## A0A3Q2TRP3 (Uncharacterized protein), Gallus gallus

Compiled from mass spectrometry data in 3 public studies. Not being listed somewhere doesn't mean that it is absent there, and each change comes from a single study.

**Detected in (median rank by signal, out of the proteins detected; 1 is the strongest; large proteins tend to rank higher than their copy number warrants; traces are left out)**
- chondrogenic micromass culture [no. 1200 of 5900 (1 study)]
- midbrain [no. 1500 of 5800 (1 study)]

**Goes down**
- chondrogenic micromass cultures from chicken embryonic limb bud chondroprogenitor cells; day 15 vs day 1 of chondrogenic culture: 3.2x (n=3)
- chondrogenic micromass cultures from chicken embryonic limb bud chondroprogenitor cells; day 6 vs day 1 of chondrogenic culture: 3.3x (n=3)

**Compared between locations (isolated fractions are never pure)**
- Gallus gallus embryo cells; migrasomes (collagen) vs cell body: 1.7x lower (n=3)
- Gallus gallus embryo cells; migrasomes (trypsin) vs cell body: 1.8x lower (n=2)